Title: Protein content of wild-type human HepG2 hepatoma cells grown in high-glucose medium [1-518 of 3627]

HepG2 is a human hepatoblastoma-derived cell line used as a hepatocyte model. These wild-type cells were kept for three weeks in DMEM with 4.5 g/l glucose, a level meant to mimic hyperglycemia, with 10% fetal bovine serum. Whole-cell lysates were analysed by label-free mass spectrometry.

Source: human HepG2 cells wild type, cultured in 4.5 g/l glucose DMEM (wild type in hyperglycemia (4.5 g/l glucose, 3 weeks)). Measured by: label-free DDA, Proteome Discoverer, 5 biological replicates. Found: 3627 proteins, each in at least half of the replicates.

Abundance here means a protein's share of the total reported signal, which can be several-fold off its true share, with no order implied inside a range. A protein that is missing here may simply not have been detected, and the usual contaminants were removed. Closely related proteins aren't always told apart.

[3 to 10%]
gene	name
ACTB	Actin, cytoplasmic 1
HSPD1	60 kDa heat shock protein, mitochondrial

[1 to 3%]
gene	protein
ATP5F1B	ATP synthase F(1) complex subunit beta, mitochondrial
ENO1	Alpha-enolase
GLUD1	Glutamate dehydrogenase 1, mitochondrial
H2AC18	Histone H2A type 2-A
H2BC12	Histone H2B type 1-K
H3C15	Histone H3.2
HSP90B1	Endoplasmin
HSPA5	Endoplasmic reticulum chaperone BiP
HSPE1	10 kDa heat shock protein, mitochondrial
KRT8	Keratin, type II cytoskeletal 8
P4HB	Protein disulfide-isomerase
PDIA3	Protein disulfide-isomerase A3

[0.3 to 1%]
gene	protein_name
ACTN4	Alpha-actinin-4
AKR1C1	Aldo-keto reductase family 1 member C1
ALDOA	Fructose-bisphosphate aldolase A
ATP5F1A	ATP synthase F(1) complex subunit alpha, mitochondrial
DHRS2	Dehydrogenase/reductase SDR family member 2, mitochondrial
EEF1A1	Elongation factor 1-alpha 1
FASN	Fatty acid synthase
FLNB	Filamin-B
GAPDH	Glyceraldehyde-3-phosphate dehydrogenase
H4C1	Histone H4
HNRNPA1	Heterogeneous nuclear ribonucleoprotein A1
HNRNPA2B1	Heterogeneous nuclear ribonucleoproteins A2/B1
HNRNPC	Heterogeneous nuclear ribonucleoproteins C1/C2
HNRNPK	Heterogeneous nuclear ribonucleoprotein K
HNRNPM	Heterogeneous nuclear ribonucleoprotein M
HNRNPU	Heterogeneous nuclear ribonucleoprotein U
HSP90AB1	Heat shock protein HSP 90-beta
HSPA8	Heat shock cognate 71 kDa protein
HSPA9	Stress-70 protein, mitochondrial
KRT18	Keratin, type I cytoskeletal 18
LMNA	Prelamin-A/C
LMNB1	Lamin-B1
LRPPRC	Leucine-rich PPR motif-containing protein, mitochondrial
MDH2	Malate dehydrogenase, mitochondrial
NCL	Nucleolin
NPM1	Nucleophosmin
PDIA4	Protein disulfide-isomerase A4
PDIA6	Protein disulfide-isomerase A6
PPIA	Peptidyl-prolyl cis-trans isomerase A
PRDX1	Peroxiredoxin-1
RRBP1	Ribosome-binding protein 1
SFPQ	Splicing factor, proline- and glutamine-rich
SPTBN1	Spectrin beta chain, non-erythrocytic 1
TUBA1B	Tubulin alpha-1B chain
TUBB	Tubulin beta chain

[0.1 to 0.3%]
gene	description
ACADSB	Short/branched chain specific acyl-CoA dehydrogenase, mitochondrial
ACAT1	Acetyl-CoA acetyltransferase, mitochondrial
AGMAT	Guanidino acid hydrolase, mitochondrial
AHCY	Adenosylhomocysteinase
AK2	Adenylate kinase 2, mitochondrial
AK4	Adenylate kinase 4, mitochondrial
ALDH18A1	Delta-1-pyrroline-5-carboxylate synthase
ALDH1A1	Aldehyde dehydrogenase 1A1
ALDH2	Aldehyde dehydrogenase, mitochondrial
ALDH4A1	Delta-1-pyrroline-5-carboxylate dehydrogenase, mitochondrial
ATP1A1	Sodium/potassium-transporting ATPase subunit alpha-1
ATP5PO	ATP synthase peripheral stalk subunit OSCP, mitochondrial
C4A	Complement C4-A
CALR	Calreticulin
CANX	Calnexin
CAT	Catalase
CCT2	T-complex protein 1 subunit beta
CCT6A	T-complex protein 1 subunit zeta
CES1	Liver carboxylesterase 1
CKAP4	Cytoskeleton-associated protein 4
CLTC	Clathrin heavy chain 1
CS	Citrate synthase, mitochondrial
CSTF3	Cleavage stimulation factor subunit 3
CTSD	Cathepsin D
DDX17	Probable ATP-dependent RNA helicase DDX17
DDX39B	Spliceosome RNA helicase DDX39B
DHX9	ATP-dependent RNA helicase A
EEF1G	Elongation factor 1-gamma
EEF2	Elongation factor 2
EML4	Echinoderm microtubule-associated protein-like 4
EPB41L2	Band 4.1-like protein 2
EPRS1	Bifunctional glutamate/proline--tRNA ligase
ERP29	Endoplasmic reticulum resident protein 29
ETFB	Electron transfer flavoprotein subunit beta
FABP1	Fatty acid-binding protein, liver
FLNA	Filamin-A
FN1	Fibronectin
FUS	RNA-binding protein FUS
GANAB	Neutral alpha-glucosidase AB
GARS1	Glycine--tRNA ligase
GOT2	Aspartate aminotransferase, mitochondrial
H1-4	Histone H1.4
HADHA	Trifunctional enzyme subunit alpha, mitochondrial
HADHB	Trifunctional enzyme subunit beta, mitochondrial
HDLBP	Vigilin
HNRNPA3	Heterogeneous nuclear ribonucleoprotein A3
HNRNPD	Heterogeneous nuclear ribonucleoprotein D0
HNRNPH1	Heterogeneous nuclear ribonucleoprotein H
HNRNPL	Heterogeneous nuclear ribonucleoprotein L
HNRNPR	Heterogeneous nuclear ribonucleoprotein R
HSD17B4	Peroxisomal multifunctional enzyme type 2
HSP90AA1	Heat shock protein HSP 90-alpha
HSPA1B	Heat shock 70 kDa protein 1B
HYOU1	Hypoxia up-regulated protein 1
IDH1	Isocitrate dehydrogenase [NADP] cytoplasmic
IGF2BP1	Insulin-like growth factor 2 mRNA-binding protein 1
ILF3	Interleukin enhancer-binding factor 3
IMMT	MICOS complex subunit MIC60
KHSRP	Far upstream element-binding protein 2
KRT19	Keratin, type I cytoskeletal 19
LDHA	L-lactate dehydrogenase A chain
LMNB2	Lamin-B2
MARS1	Methionine--tRNA ligase, cytoplasmic
MATR3	Matrin-3
MTTP	Microsomal triglyceride transfer protein large subunit
MYH10	Myosin-10
NONO	Non-POU domain-containing octamer-binding protein
NQO1	NAD(P)H dehydrogenase [quinone] 1
PABPC1	Polyadenylate-binding protein 1
PCK2	Phosphoenolpyruvate carboxykinase [GTP], mitochondrial
PEBP1	Phosphatidylethanolamine-binding protein 1
PGK1	Phosphoglycerate kinase 1
PHB1	Prohibitin 1
PHB2	Prohibitin-2
PHGDH	D-3-phosphoglycerate dehydrogenase
PKM	Pyruvate kinase PKM
PNN	Pinin
POR	NADPH--cytochrome P450 reductase
PPIB	Peptidyl-prolyl cis-trans isomerase B
PRKCSH	Glucosidase 2 subunit beta
PSAT1	Phosphoserine aminotransferase
PTBP1	Polypyrimidine tract-binding protein 1
PYCR1	Pyrroline-5-carboxylate reductase 1, mitochondrial
RALY	RNA-binding protein Raly
RAN	GTP-binding nuclear protein Ran
RPL12	Large ribosomal subunit protein uL11
RPL4	Large ribosomal subunit protein uL4
RPN1	Dolichyl-diphosphooligosaccharide--protein glycosyltransferase subunit 1
RPS27A	Ubiquitin-ribosomal protein eS31 fusion protein
SHMT2	Serine hydroxymethyltransferase, mitochondrial
SLC25A5	ADP/ATP translocase 2
SLC3A2	Amino acid transporter heavy chain SLC3A2
SND1	Staphylococcal nuclease domain-containing protein 1
SPTAN1	Spectrin alpha chain, non-erythrocytic 1
SRSF1	Serine/arginine-rich splicing factor 1
SRSF3	Serine/arginine-rich splicing factor 3
STIP1	Stress-induced-phosphoprotein 1
TKT	Transketolase
TPI1	Triosephosphate isomerase
TUFM	Elongation factor Tu, mitochondrial
TXNDC5	Thioredoxin domain-containing protein 5
UGDH	UDP-glucose 6-dehydrogenase
UQCRC1	Cytochrome b-c1 complex subunit 1, mitochondrial
VCP	Transitional endoplasmic reticulum ATPase
VDAC1	Non-selective voltage-gated ion channel VDAC1
VDAC2	Non-selective voltage-gated ion channel VDAC2
VIL1	Villin-1
XRCC5	X-ray repair cross-complementing protein 5
XRCC6	X-ray repair cross-complementing protein 6
YWHAB	14-3-3 protein beta/alpha

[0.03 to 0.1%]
gene_name	name
AARS1	Alanine--tRNA ligase, cytoplasmic
ABAT	4-aminobutyrate aminotransferase, mitochondrial
ACAA2	3-ketoacyl-CoA thiolase, mitochondrial
ACADM	Medium-chain specific acyl-CoA dehydrogenase, mitochondrial
ACADVL	Very long-chain specific acyl-CoA dehydrogenase, mitochondrial
ACAT2	Acetyl-CoA acetyltransferase, cytosolic
ACIN1	Apoptotic chromatin condensation inducer in the nucleus
ACLY	ATP-citrate synthase
ACO2	Aconitate hydratase, mitochondrial
ACOT1	Acyl-coenzyme A thioesterase 1
ACOT2	Acyl-coenzyme A thioesterase 2, mitochondrial
ACOT7	Cytosolic acyl coenzyme A thioester hydrolase
ACSL3	Fatty acid CoA ligase Acsl3
ACSL4	Long-chain-fatty-acid--CoA ligase 4
ACSL5	Long-chain-fatty-acid--CoA ligase 5
ACSS3	Acyl-CoA synthetase short-chain family member 3, mitochondrial
ACTC1	Actin, alpha cardiac muscle 1
ACTN1	Alpha-actinin-1
ADAR	Double-stranded RNA-specific adenosine deaminase
AFG3L2	Mitochondrial inner membrane m-AAA protease component AFG3L2
AHNAK	Neuroblast differentiation-associated protein AHNAK
AIFM1	Apoptosis-inducing factor 1, mitochondrial
AK3	GTP:AMP phosphotransferase AK3, mitochondrial
AKR1B10	Aldo-keto reductase family 1 member B10
ALDH1B1	Aldehyde dehydrogenase X, mitochondrial
ALDH6A1	Methylmalonate-semialdehyde/malonate-semialdehyde dehydrogenase [acylating], mitochondrial
ALDH7A1	Alpha-aminoadipic semialdehyde dehydrogenase
ALYREF	THO complex subunit 4
ANXA4	Annexin A4
ANXA5	Annexin A5
ANXA6	Annexin A6
APC2	Adenomatous polyposis coli protein 2
APMAP	Adipocyte plasma membrane-associated protein
APOE	Apolipoprotein E
ARF3	ADP-ribosylation factor 3
ARHGDIA	Rho GDP-dissociation inhibitor 1
ASGR1	Asialoglycoprotein receptor 1
ASNS	Asparagine synthetase [glutamine-hydrolyzing]
ATAD3A	ATPase family AAA domain-containing protein 3A
ATIC	Bifunctional purine biosynthesis protein ATIC
ATP2A2	Sarcoplasmic/endoplasmic reticulum calcium ATPase 2
ATP5MG	ATP synthase F(0) complex subunit g, mitochondrial
ATP5PB	ATP synthase peripheral stalk subunit b, mitochondrial
ATP5PD	ATP synthase peripheral stalk subunit d, mitochondrial
BAZ1A	Bromodomain adjacent to zinc finger domain protein 1A
BCAP31	B-cell receptor-associated protein 31
BCLAF1	Bcl-2-associated transcription factor 1
BOP1	Ribosome biogenesis protein BOP1
BSG	Basigin
CALU	Calumenin
CAP1	Adenylyl cyclase-associated protein 1
CCAR2	Cell cycle and apoptosis regulator protein 2
CCT3	T-complex protein 1 subunit gamma
CCT4	T-complex protein 1 subunit delta
CCT5	T-complex protein 1 subunit epsilon
CCT7	T-complex protein 1 subunit eta
CCT8	T-complex protein 1 subunit theta
CD2BP2	CD2 antigen cytoplasmic tail-binding protein 2
CDK1	Cyclin-dependent kinase 1
CES2	Cocaine esterase
CFL1	Cofilin-1
CLIC1	Chloride intracellular channel protein 1
CNP	2',3'-cyclic-nucleotide 3'-phosphodiesterase
COASY	Bifunctional coenzyme A synthase
COPA	Coatomer subunit alpha
COX4I1	Cytochrome c oxidase subunit 4 isoform 1, mitochondrial
COX5A	Cytochrome c oxidase subunit 5A, mitochondrial
COX5B	Cytochrome c oxidase subunit 5B, mitochondrial
CRYZ	Quinone oxidoreductase
CTNNB1	Catenin beta-1
CTSB	Cathepsin B
CTTN	Src substrate cortactin
CYB5A	Cytochrome b5
CYB5B	Cytochrome b5 type B
CYB5R3	NADH-cytochrome b5 reductase 3
CYC1	Cytochrome c1, heme protein, mitochondrial
CYCS	Cytochrome c
DARS1	Aspartate--tRNA ligase, cytoplasmic
DDAH1	N(G),N(G)-dimethylarginine dimethylaminohydrolase 1
DDOST	Dolichyl-diphosphooligosaccharide--protein glycosyltransferase 48 kDa subunit
DDX27	Probable ATP-dependent RNA helicase DDX27
DDX3X	ATP-dependent RNA helicase DDX3X
DDX5	Probable ATP-dependent RNA helicase DDX5
DECR1	2,4-dienoyl-CoA reductase [(3E)-enoyl-CoA-producing], mitochondrial
DHX15	ATP-dependent RNA helicase DHX15
DLAT	Dihydrolipoyllysine-residue acetyltransferase component of pyruvate dehydrogenase complex, mitochondrial
DLD	Dihydrolipoyl dehydrogenase, mitochondrial
DLST	Dihydrolipoyllysine-residue succinyltransferase component of 2-oxoglutarate dehydrogenase complex, mitochondrial
DPYSL2	Dihydropyrimidinase-related protein 2
DSP	Desmoplakin
DYNC1H1	Cytoplasmic dynein 1 heavy chain 1
ECH1	Delta(3,5)-Delta(2,4)-dienoyl-CoA isomerase, mitochondrial
ECHS1	Enoyl-CoA hydratase, mitochondrial
ECI1	Enoyl-CoA delta isomerase 1, mitochondrial
ECI2	Enoyl-CoA delta isomerase 2
EDC4	Enhancer of mRNA-decapping protein 4
EEF1B2	Elongation factor 1-beta
EEF1D	Elongation factor 1-delta
EFTUD2	116 kDa U5 small nuclear ribonucleoprotein component
EIF3A	Eukaryotic translation initiation factor 3 subunit A
EIF3C	Eukaryotic translation initiation factor 3 subunit C
EIF4A1	Eukaryotic initiation factor 4A-I
EIF4A3	Eukaryotic initiation factor 4A-III
EIF4G1	Eukaryotic translation initiation factor 4 gamma 1
ELAVL1	ELAV-like protein 1
EMC6	ER membrane protein complex subunit 6
EPHX1	Epoxide hydrolase 1
ERH	Enhancer of rudimentary homolog
ETFA	Electron transfer flavoprotein subunit alpha, mitochondrial
EWSR1	RNA-binding protein EWS
FAM136A	Protein FAM136A
FBL	rRNA 2'-O-methyltransferase fibrillarin
FDXR	NADPH:adrenodoxin oxidoreductase, mitochondrial
FH	Fumarate hydratase, mitochondrial
FKBP1A	Peptidyl-prolyl cis-trans isomerase FKBP1A
FKBP3	Peptidyl-prolyl cis-trans isomerase FKBP3
FTL	Ferritin light chain
FUBP1	Far upstream element-binding protein 1
FUBP3	Far upstream element-binding protein 3
G6PD	Glucose-6-phosphate 1-dehydrogenase
GCN1	Stalled ribosome sensor GCN1
GDI2	Rab GDP dissociation inhibitor beta
GFPT1	Glutamine--fructose-6-phosphate aminotransferase [isomerizing] 1
GLS	Glutaminase kidney isoform, mitochondrial
GOT1	Aspartate aminotransferase, cytoplasmic
GPC3	Glypican-3
GPI	Glucose-6-phosphate isomerase
GSR	Glutathione reductase, mitochondrial
GSTA1	Glutathione S-transferase A1
GTF2I	General transcription factor II-I
H2AC25	Histone H2A type 3
H2AZ2	Histone H2A.V
H2BC5	Histone H2B type 1-D
HMGB1	High mobility group protein B1
HNRNPA0	Heterogeneous nuclear ribonucleoprotein A0
HNRNPDL	Heterogeneous nuclear ribonucleoprotein D-like
HNRNPF	Heterogeneous nuclear ribonucleoprotein F
HNRNPH3	Heterogeneous nuclear ribonucleoprotein H3
HSD17B10	3-hydroxyacyl-CoA dehydrogenase type-2
IARS1	Isoleucine--tRNA ligase, cytoplasmic
IARS2	Isoleucine--tRNA ligase, mitochondrial
ICAM1	Intercellular adhesion molecule 1
IDH2	Isocitrate dehydrogenase [NADP], mitochondrial
ILF2	Interleukin enhancer-binding factor 2
IQGAP1	Ras GTPase-activating-like protein IQGAP1
IQGAP2	Ras GTPase-activating-like protein IQGAP2
ITGB1	Integrin beta-1
KARS1	Lysine--tRNA ligase
KHDRBS1	KH domain-containing, RNA-binding, signal transduction-associated protein 1
KPNB1	Importin subunit beta-1
LAP3	Cytosol aminopeptidase
LASP1	LIM and SH3 domain protein 1
LMAN1	Protein ERGIC-53
LMAN2	Vesicular integral-membrane protein VIP36
LMO7	LIM domain only protein 7
LONP1	Lon protease homolog, mitochondrial
LRRC59	Leucine-rich repeat-containing protein 59
MACROH2A1	Core histone macro-H2A.1
MCCC2	Methylcrotonoyl-CoA carboxylase beta chain, mitochondrial
MCM2	DNA replication licensing factor MCM2
MDH1	Malate dehydrogenase, cytoplasmic
MIF	Macrophage migration inhibitory factor
MKI67	Proliferation marker protein Ki-67
MOGS	Mannosyl-oligosaccharide glucosidase
MPST	3-mercaptopyruvate sulfurtransferase
MTHFD1	C-1-tetrahydrofolate synthase, cytoplasmic
MTHFD2	Bifunctional methylenetetrahydrofolate dehydrogenase/cyclohydrolase, mitochondrial
MYH9	Myosin-9
MYL6	Myosin light polypeptide 6
NARS1	Asparagine--tRNA ligase, cytoplasmic
NASP	Nuclear autoantigenic sperm protein
NDUFAB1	Acyl carrier protein, mitochondrial
NDUFS1	NADH-ubiquinone oxidoreductase 75 kDa subunit, mitochondrial
NHERF1	Na(+)/H(+) exchange regulatory cofactor NHE-RF1
NIPSNAP1	Protein NipSnap homolog 1
NME2	Nucleoside diphosphate kinase B
NNT	NAD(P) transhydrogenase, mitochondrial
NOP56	Nucleolar protein 56
NSFL1C	NSFL1 cofactor p47
OCIAD1	OCIA domain-containing protein 1
P4HA1	Prolyl 4-hydroxylase subunit alpha-1
PA2G4	Proliferation-associated protein 2G4
PABPC4	Polyadenylate-binding protein 4
PAICS	Bifunctional phosphoribosylaminoimidazole carboxylase/phosphoribosylaminoimidazole succinocarboxamide synthetase
PARK7	Parkinson disease protein 7
PARP1	Poly [ADP-ribose] polymerase 1
PC	Pyruvate carboxylase, mitochondrial
PCBP1	Poly(rC)-binding protein 1
PCBP2	Poly(rC)-binding protein 2
PDHB	Pyruvate dehydrogenase E1 component subunit beta, mitochondrial
PDLIM1	PDZ and LIM domain protein 1
PECR	Peroxisomal trans-2-enoyl-CoA reductase
PEG3	Paternally-expressed gene 3 protein
PFN1	Profilin-1
PGAM1	Phosphoglycerate mutase 1
PGAM5	Serine/threonine-protein phosphatase PGAM5, mitochondrial
PGD	6-phosphogluconate dehydrogenase, decarboxylating
PGRMC1	Membrane-associated progesterone receptor component 1
PGRMC2	Membrane-associated progesterone receptor component 2
PLEC	Plectin
PLIN2	Perilipin-2
PLIN3	Perilipin-3
POLR2A	DNA-directed RNA polymerase II subunit RPB1
PPID	Peptidyl-prolyl cis-trans isomerase D
PPP1CA	Serine/threonine-protein phosphatase PP1-alpha catalytic subunit
PRDX2	Peroxiredoxin-2
PRDX3	Thioredoxin-dependent peroxide reductase, mitochondrial
PRDX4	Peroxiredoxin-4
PRDX5	Peroxiredoxin-5, mitochondrial
PRDX6	Peroxiredoxin-6
PRKDC	DNA-dependent protein kinase catalytic subunit
PRP4K	Serine/threonine-protein kinase PRP4 homolog
PRPF6	Pre-mRNA-processing factor 6
PSMA1	Proteasome subunit alpha type-1
PSMD11	26S proteasome non-ATPase regulatory subunit 11
PTCD3	Small ribosomal subunit protein mS39
PTMA	Prothymosin alpha
PVR	Poliovirus receptor
QARS1	Glutamine--tRNA ligase
QPRT	Nicotinate-nucleotide pyrophosphorylase [carboxylating]
RAB1A	Ras-related protein Rab-1A
RAC1	Ras-related C3 botulinum toxin substrate 1
RACK1	Small ribosomal subunit protein RACK1
RANBP2	E3 SUMO-protein ligase RanBP2
RBBP4	Histone-binding protein RBBP4
RBM14	RNA-binding protein 14
RBMX	RNA-binding motif protein, X chromosome
RCC1	Regulator of chromosome condensation
RDX	Radixin
RPL10	Large ribosomal subunit protein uL16
RPL11	Large ribosomal subunit protein uL5
RPL13	Large ribosomal subunit protein eL13
RPL13A	Large ribosomal subunit protein uL13
RPL15	Large ribosomal subunit protein eL15
RPL18	Large ribosomal subunit protein eL18
RPL23A	Large ribosomal subunit protein uL23
RPL27A	Large ribosomal subunit protein uL15
RPL3	Large ribosomal subunit protein uL3
RPL5	Large ribosomal subunit protein uL18
RPL6	Large ribosomal subunit protein eL6
RPL7	Large ribosomal subunit protein uL30
RPL7A	Large ribosomal subunit protein eL8
RPL8	Large ribosomal subunit protein uL2
RPLP0	Large ribosomal subunit protein uL10
RPLP1	Large ribosomal subunit protein P1
RPLP2	Large ribosomal subunit protein P2
RPN2	Dolichyl-diphosphooligosaccharide--protein glycosyltransferase subunit 2
RPS10	Small ribosomal subunit protein eS10
RPS11	Small ribosomal subunit protein uS17
RPS12	Small ribosomal subunit protein eS12
RPS14	Small ribosomal subunit protein uS11
RPS16	Small ribosomal subunit protein uS9
RPS18	Small ribosomal subunit protein uS13
RPS19	Small ribosomal subunit protein eS19
RPS2	Small ribosomal subunit protein uS5
RPS20	Small ribosomal subunit protein uS10
RPS21	Small ribosomal subunit protein eS21
RPS3	Small ribosomal subunit protein uS3
RPS3A	Small ribosomal subunit protein eS1
RPS4X	Small ribosomal subunit protein eS4, X isoform
RPS6KA3	Ribosomal protein S6 kinase alpha-3
RPS7	Small ribosomal subunit protein eS7
RPSA	Small ribosomal subunit protein uS2
RTCB	RNA-splicing ligase RtcB homolog
SAFB	Scaffold attachment factor B1
SAFB2	Scaffold attachment factor B2
SARNP	SAP domain-containing ribonucleoprotein
SCP2	Sterol carrier protein 2
SDHA	Succinate dehydrogenase [ubiquinone] flavoprotein subunit, mitochondrial
SEC31A	Protein transport protein Sec31A
SERPINH1	Serpin H1
SF3A1	Splicing factor 3A subunit 1
SF3B1	Splicing factor 3B subunit 1
SF3B2	Splicing factor 3B subunit 2
SF3B3	Splicing factor 3B subunit 3
SFXN1	Sideroflexin-1
SLC1A5	Neutral amino acid transporter B(0)
SLC25A13	Electrogenic aspartate/glutamate antiporter SLC25A13, mitochondrial
SLC25A3	Solute carrier family 25 member 3
SLC38A2	Sodium-coupled neutral amino acid symporter 2
SLIRP	SRA stem-loop-interacting RNA-binding protein, mitochondrial
SNRNP200	U5 small nuclear ribonucleoprotein 200 kDa helicase
SNRNP70	U1 small nuclear ribonucleoprotein 70 kDa
SNRPD2	Small nuclear ribonucleoprotein Sm D2
SNTB1	Beta-1-syntrophin
SNU13	NHP2-like protein 1
SOD1	Superoxide dismutase [Cu-Zn]
SOD2	Superoxide dismutase [Mn], mitochondrial
SRRM2	Serine/arginine repetitive matrix protein 2
SRSF2	Serine/arginine-rich splicing factor 2
SRSF4	Serine/arginine-rich splicing factor 4
SRSF6	Serine/arginine-rich splicing factor 6
SRSF7	Serine/arginine-rich splicing factor 7
SSB	Lupus La protein
SSBP1	Single-stranded DNA-binding protein, mitochondrial
SSRP1	FACT complex subunit SSRP1
ST13	Hsc70-interacting protein
STMN1	Stathmin
STOML2	Stomatin-like protein 2, mitochondrial
SUB1	Activated RNA polymerase II transcriptional coactivator p15
SUCLG1	Succinate--CoA ligase [ADP/GDP-forming] subunit alpha, mitochondrial
SUCLG2	Succinate--CoA ligase [GDP-forming] subunit beta, mitochondrial
SULT1A1	Sulfotransferase 1A1
SUMO2	Small ubiquitin-related modifier 2
SUPT16H	FACT complex subunit SPT16
TALDO1	Transaldolase
TCOF1	Treacle protein
TCP1	T-complex protein 1 subunit alpha
THRAP3	Thyroid hormone receptor-associated protein 3
TIMM44	Mitochondrial import inner membrane translocase subunit TIM44
TKFC	Triokinase/FMN cyclase
TLN1	Talin-1
TMED10	Transmembrane emp24 domain-containing protein 10
TMEM256	Transmembrane protein 256
TMPO	Lamina-associated polypeptide 2, isoform alpha
TOMM70	Mitochondrial import receptor subunit TOM70
TPM4	Tropomyosin alpha-4 chain
TPR	Nucleoprotein TPR
TRA2B	Transformer-2 protein homolog beta
TRAP1	Heat shock protein 75 kDa, mitochondrial
TRIM28	Transcription intermediary factor 1-beta
TUBB4A	Tubulin beta-4A chain
TUBB4B	Tubulin beta-4B chain
UBA1	Ubiquitin-like modifier-activating enzyme 1
UGGT1	UDP-glucose:glycoprotein glucosyltransferase 1
UQCRC2	Cytochrome b-c1 complex subunit 2, mitochondrial
UTRN	Utrophin
VAT1	Synaptic vesicle membrane protein VAT-1 homolog
WDR1	WD repeat-containing protein 1
YARS1	Tyrosine--tRNA ligase, cytoplasmic
YBX1	Y-box-binding protein 1
YWHAE	14-3-3 protein epsilon
YWHAZ	14-3-3 protein zeta/delta

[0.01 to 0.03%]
gene	name
ADH5	Alcohol dehydrogenase class-3
APEX1	DNA repair nuclease/redox regulator APEX1
ATP2B1	Plasma membrane calcium-transporting ATPase 1
ATP5IF1	ATPase inhibitor, mitochondrial
CHCHD3	MICOS complex subunit MIC19
COPG1	Coatomer subunit gamma-1
CSE1L	Exportin-2
DDX42	ATP-dependent RNA helicase DDX42
EIF4B	Eukaryotic translation initiation factor 4B
MANF	Mesencephalic astrocyte-derived neurotrophic factor
MAP4	Microtubule-associated protein 4
MTHFD1L	Monofunctional C1-tetrahydrofolate synthase, mitochondrial
NBR1	Next to BRCA1 gene 1 protein
NOLC1	Nucleolar and coiled-body phosphoprotein 1
PRPF8	Pre-mRNA-processing-splicing factor 8
PSMC1	26S proteasome regulatory subunit 4
RBM39	RNA-binding protein 39
RPL21	Large ribosomal subunit protein eL21
RPS25	Small ribosomal subunit protein eS25
RPS6	Small ribosomal subunit protein eS6
RPS8	Small ribosomal subunit protein eS8
SRSF9	Serine/arginine-rich splicing factor 9
TJP2	Tight junction protein 2
TST	Thiosulfate sulfurtransferase
VARS1	Valine--tRNA ligase
VDAC3	Non-selective voltage-gated ion channel VDAC3

The mitochondrial chaperonin HSPD1, actin, histones and ER folding factors dominate the top of the list. Several mitochondrial matrix proteins also rank highly, including ATP synthase subunits, glutamate dehydrogenase and DHRS2.